RNF114 – E3 ubiquitin-protein ligase RNF114, Bos taurus

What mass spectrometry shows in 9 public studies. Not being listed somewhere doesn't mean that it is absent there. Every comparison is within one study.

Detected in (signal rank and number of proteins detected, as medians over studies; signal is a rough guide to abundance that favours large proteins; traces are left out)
- oocytes: #240 of 840 (1 study)
- soft palate epithelial cells (Bos taurus with Foot-and-mouth disease virus): #790 of 2400 (1 study)
- 4-6 cell embryo: #920 of 1600 (1 study)
- embryo: #950 of 1700 (1 study)
- MDBK cells (Bos taurus with Caprine alphaherpesvirus 1): #1600 of 3100 (1 study)
- arcuate nucleus: #2000 of 4300 (1 study)
- MDBK cells: #1800 of 3100 (1 study)
- anterior pituitary: #2100 of 3800 (1 study)
- kidney: #2600 of 5200 (1 study)
- testis: #2400 of 4400 (1 study)